## Mus musculus Cep97 (Centrosomal protein of 97 kDa) [Q9CZ62]

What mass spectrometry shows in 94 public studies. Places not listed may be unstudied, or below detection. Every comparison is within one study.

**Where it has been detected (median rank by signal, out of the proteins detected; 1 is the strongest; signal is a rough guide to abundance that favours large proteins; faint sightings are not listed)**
- MIN6 cells  rank 730 of 8300 (1 study)
- γδT17 cells  rank 1800 of 6100 (1 study)
- B cells  rank 2300 of 7500 (1 study)
- mini-oocytes  rank 2200 of 6000 (1 study)
- embryo head  rank 2500 of 7400 (1 study)
- CD4+ T cells  rank 2600 of 7100 (6 studies, 1500 to 3800)
- lymph node T cells  rank 2800 of 7000 (1 study)
- thymus  rank 3000 of 7800 (3 studies, 850 to 3200)
- B16-F10 cells  rank 3000 of 7400 (1 study)
- cytotoxic T cells  rank 2800 of 6800 (2 studies, 2700 to 3000)
- activated CD4+ T cells  rank 2500 of 4800 (1 study)
- C2C12 myotubes  rank 2200 of 3600 (1 study)
- hippocampus  rank 2900 of 6600 (3 studies, 2900 to 4300)
- retinal progenitor cells  rank 2700 of 4700 (1 study)
- forebrain  rank 3500 of 7600 (1 study)
- activated splenocytes  rank 2900 of 5000 (1 study)
- lung adenocarcinoma cells  rank 3000 of 5500 (1 study)
- Th17 cells  rank 3200 of 6000 (1 study)
- CD8+ T cells  rank 3600 of 7100 (7 studies, 1800 to 5200)
- somites  rank 3700 of 7500 (1 study)
- hypothalamus  rank 3500 of 6600 (2 studies, 3300 to 3600)
- testis  rank 4200 of 9600 (2 studies, 2800 to 5600)
- posterior presomitic mesoderm  rank 3800 of 7400 (1 study)
- anterior presomitic mesoderm  rank 3900 of 7500 (1 study)
- blood progenitor cells  rank 4200 of 8300 (1 study)
- T cells  rank 3800 of 6800 (2 studies, 3300 to 4300)
- ovary  rank 4200 of 7900 (1 study)
- spinal cord neural stem cells  rank 3500 of 5400 (1 study)
- kidney  rank 3400 of 5100 (3 studies, 3400 to 5400)
- MH22a cells  rank 3800 of 6300 (1 study)
- cortical neurons  rank 3900 of 6700 (2 studies, 3300 to 4600)
- cortical neurons (Mus musculus with West Nile virus)  rank 3400 of 4800 (1 study)
- ML-1 cells  rank 4200 of 7100 (1 study)
- activated B cells  rank 4300 of 7800 (2 studies, 4200 to 4400)
- brain  rank 4400 of 7700 (6 studies, 3900 to 5400)
- striatum  rank 4600 of 8300 (2 studies, 3800 to 5400)
- cerebral cortex  rank 4200 of 7000 (1 study)
- sciatic nerve  rank 4200 of 6800 (2 studies, 4000 to 4500)
- thalamus  rank 4800 of 8800 (1 study)
- glomeruli  rank 5100 of 9700 (1 study)
- Th2 cells  rank 4400 of 7200 (2 studies)
- podocytes  rank 4400 of 7400 (1 study)
- cerebellum  rank 4100 of 6000 (1 study)
- embryonic stem cells  rank 4500 of 7200 (3 studies, 4300 to 5400)
- retina  rank 4300 of 6500 (2 studies, 3900 to 4800)
- C2C12 cells  rank 4600 of 7200 (1 study)
- primary neurons  rank 5300 of 9200 (1 study)
- pluripotent stem cells  rank 4600 of 7000 (1 study)
- prefrontal cortex  rank 4400 of 6400 (1 study)
- dorsal root ganglion  rank 5300 of 8800 (2 studies, 4600 to 5900)
- hematopoietic progenitor cells  rank 4600 of 6600 (1 study)
- liver  rank 5800 of 11000 (1 study)
- spinal cord stem cell cultures  rank 5000 of 7700 (1 study)
- spermatocytes  rank 4800 of 7000 (1 study)
- lung  rank 6400 of 9700 (1 study)

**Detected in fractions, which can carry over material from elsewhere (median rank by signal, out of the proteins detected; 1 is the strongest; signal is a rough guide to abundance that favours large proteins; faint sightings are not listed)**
- bone marrow, cytoplasm  rank 2400 of 8000 (1 study)

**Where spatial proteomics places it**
- cytoplasm  liver

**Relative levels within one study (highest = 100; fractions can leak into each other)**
- thymus 100, spleen 3
- brain 100, kidney 62, liver 51
- fractions of neural stem cells: cytosol 100, whole 57, nucleus 38

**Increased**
- TLR9 ligand added vs none, in wild-type B cells stimulated with anti-IgM and anti-CD40 [splenic CD23+ B cells from mice, purified and stimulated in vitro]: 1.3-fold (n=4)
- anti-CD40 (40 h) vs naive [B cells purified from lymph nodes of adult C57BL/6 mice]: 3.1-fold (n=3)
- anti-CD40 + IL-4 (40 h) vs naive [B cells purified from lymph nodes of adult C57BL/6 mice]: 2.9-fold (n=3)
- anti-IgM + IL-4 (40 h) vs naive [B cells purified from lymph nodes of adult C57BL/6 mice]: 2.2-fold (n=3)
- 72 h of epiblast-like cell induction vs untreated [mouse embryonic stem cells (E14TG2a) differentiated towards epiblast-like cells]: 1.5-fold (n=4)
- 48 h vs 0 h [mouse embryonic stem cell-derived gastruloids]: 1.8-fold (n=3)
- 72 h vs 0 h [mouse embryonic stem cell-derived gastruloids]: 1.8-fold (n=3)
- 96 h vs 0 h [mouse embryonic stem cell-derived gastruloids]: 1.9-fold (n=3)
- 120 h vs 0 h [mouse embryonic stem cell-derived gastruloids]: 1.8-fold (n=3)
- tirapazamine-resistant subline (kept in 5 µM tirapazamine) vs parental line [mouse MH22a hepatoma cells]: 1.3-fold (n=3)
- early pachytene vs zygotene spermatocytes [sorted male germ cells from mouse testis]: 1.5-fold (n=3)

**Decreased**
- Compound 27 Elovl1 inhibitor (5 days) vs vehicle [cytoplasmic fraction of bone marrow cells from INR leukemic mice co-cultured with bone marrow endothelial cells]: 1.7-fold (n=3)
- CD3/CD28 activation for 24 h vs non-stimulated, empty vector [primary CD4+ T cells from mice transduced with an empty vector]: 1.8-fold (n=4)
- CD3/CD28 activation for 48 h vs non-stimulated, empty vector [primary CD4+ T cells from mice transduced with an empty vector]: 2.4-fold (n=4)
- CD3/CD28 stimulation for 48 h vs not stimulated, Foxk1 knockout [CD8+ T cells from wild-type mice]: 1.7-fold (n=4)
- serum/LIF steady state vs 2iL ground state [mouse E14Tg2a embryonic stem cells]: 1.5-fold (n=3)
- low arginine vs normal arginine medium, both with GCN2iB [mouse MBEC4 brain microvascular endothelial cells]: 1.6-fold (n=3)
- postnatal day 5 vs day 2 [oocytes isolated from mouse ovaries]: quantified only in P2 (n=6)

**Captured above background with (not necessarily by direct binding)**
- Myc-BirA*-TRIM67 deltaRING pull-down vs Myc-BirA* alone [streptavidin pull-downs of biotinylated proteins from cultured mouse embryonic cortical neurons]: 6.4-fold (n=2)
- TUBA4A pull-down vs GFP alone [affinity pull-downs from cultured mouse cells]: quantified only in TUBA4A bait (n=8)
- HA-FLAG-CCNF pull-down vs HA-FLAG-TBC1D7 pull-down [anti-HA pull-downs from mouse N2a cells stably expressing HA-FLAG-tagged proteins]: quantified only in CCNF bait (n=3)
- Anxa1-Cre APEX2 pull-down vs Cre-negative control, Lrrk2 G2019S vehicle [streptavidin pull-downs of APEX2-biotinylated proteins from the striatum of adult mice with Anxa1-Cre-targeted dopamine axons]: quantified only in G2019S vehicle (n=3)

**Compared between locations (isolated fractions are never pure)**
- kidney vs brain [Mus musculus]: 1.6-fold lower (n=2)
- liver vs brain [Mus musculus]: 2-fold lower (n=2)
- nucleus vs cytosol [mouse neural stem cells]: 2.7-fold lower (n=4)
- thymus vs spleen [Mus musculus]: 28-fold higher (n=3)

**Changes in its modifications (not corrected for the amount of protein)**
- S410 and/or S413 phosphorylation (Q9CZ62): ruxolitinib and EPO vs EPO alone, wild-type JAK2 [mouse Ba/F3 pro-B cells expressing JAK2]: 1.5-fold lower (n=4)
- S797 phosphorylation (Q9CZ62): 4OHT induction of cRAF-ErT2 (2 h) vs non-induced, both with DMSO [Erk1-knockout, Erk2-null mouse embryonic stem cells expressing analogue-sensitive Erk2 Q103A and inducible cRAF-ErT2]: 1.3-fold lower (n=3)